RHTO_06738 – Acyl-CoA dehydrogenase, Rhodotorula toruloides

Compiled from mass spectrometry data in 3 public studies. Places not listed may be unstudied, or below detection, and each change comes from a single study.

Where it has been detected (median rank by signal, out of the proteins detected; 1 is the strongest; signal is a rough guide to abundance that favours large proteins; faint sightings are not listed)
- cultured cells	#1200 of 2800 (3 studies, 530 to 1400)

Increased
- Rhodotorula toruloides CBS 14 cells grown in batch bioreactor cultures under nitrogen limitation | xylose vs glucose as sole carbon source | 3.2-fold (n=3)

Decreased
- Rhodotorula toruloides cells grown on xylose in batch bioreactors | adapted strain with 20 mmol/L H2O2 (171 h) vs parental strain without H2O2 (168 h), both in late stationary phase | 1.8-fold (n=3)